Mus musculus Usp54 – Ubiquitin carboxyl-terminal hydrolase 54

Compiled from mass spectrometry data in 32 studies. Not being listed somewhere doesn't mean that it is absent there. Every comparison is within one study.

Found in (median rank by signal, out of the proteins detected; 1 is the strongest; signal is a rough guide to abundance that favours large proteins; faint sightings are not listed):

* cortical GFP-negative cells	#1500 of 4700 (1 study)
* podocytes	#3600 of 7400 (1 study)
* hippocampus	#3300 of 6000 (3 studies, 2400 to 5100)
* corpus callosum	#2900 of 4500 (1 study)
* midbrain	#3300 of 5100 (1 study)
* brain	#4500 of 9400 (3 studies, 4200 to 5100)
* liver	#4800 of 11000 (1 study)
* embryonic stem cells	#3800 of 6800 (3 studies, 1200 to 5700)
* kidney	#4500 of 9000 (2 studies, 4000 to 4900)
* mIMCD3 cells	#3700 of 5400 (1 study)
* lung fibroblasts	#4400 of 7100 (1 study)
* thalamus	#5000 of 8800 (1 study)
* astrocytes	#4200 of 6200 (1 study)
* MIN6 cells	#5200 of 8300 (1 study)
* cerebral cortex	#5300 of 8600 (1 study)
* lung	#5600 of 9700 (1 study)
* embryonic fibroblasts	#5100 of 7700 (1 study)
* forebrain	#5000 of 7600 (1 study)
* glomeruli	#6100 of 9700 (1 study)

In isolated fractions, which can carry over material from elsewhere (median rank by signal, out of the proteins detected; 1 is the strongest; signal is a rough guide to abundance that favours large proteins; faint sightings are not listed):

* striatum, synaptosomes	#430 of 7800 (1 study)

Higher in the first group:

* T-cadherin siRNA vs control siRNA, in C2C12 mouse myotubes: 1.6× (n=4)
* early pachytene vs zygotene spermatocytes, in sorted male germ cells from mouse testis: 4.1× (n=3)

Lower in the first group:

* catalytic-mutant LSD1 (A540E/K662A) rescue vs Lsd1 knockout, in mouse CCE embryonic stem cells: 1.5× (n=4)
* 4F mini-oocytes (day 21) vs in vivo fully grown oocytes, in oocyte-like cells (mini-oocytes) induced in culture from mouse embryonic stem cells vs fully grown oocytes collected from ovaries of mice: quantified only in In vivo oocytes (n=3)
* 8F mini-oocytes (day 21) vs in vivo fully grown oocytes, in oocyte-like cells (mini-oocytes) induced in culture from mouse embryonic stem cells vs fully grown oocytes collected from ovaries of mice: quantified only in In vivo oocytes (n=3)

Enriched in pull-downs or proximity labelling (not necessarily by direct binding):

* BirA*-TRIP6 proximity labelling vs BirA* alone, in streptavidin pull-downs of biotinylated proteins from mouse im-PSC-C2 pancreatic fibroblasts: quantified only in TRIP6 bait (n=3)

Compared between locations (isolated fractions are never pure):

* Lgr5-high cells vs Lgr5-low cells, in Mus musculus: 2.6× higher (n=12)

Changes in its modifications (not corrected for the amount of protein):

* S1122 phosphorylation (Q8BL06): chronic insulin vs untreated, both insulin-stimulated, in mouse 3T3-L1 adipocytes differentiated in culture: 2.6× lower (n=4)
* S1122 phosphorylation (Q8BL06): TNF vs untreated, both insulin-stimulated, in mouse 3T3-L1 adipocytes differentiated in culture: 2.4× higher (n=4)
* S1122 phosphorylation (Q8BL06): dexamethasone vs untreated, both unstimulated, in mouse 3T3-L1 adipocytes differentiated in culture: 4× higher (n=4)
* Y541 phosphotyrosine (Q8BL06): Fgfr2 lacking exon 18 vs full-length Fgfr2, in mouse NMuMG mammary epithelial cells stably expressing the indicated construct: 1.8× lower (n=3)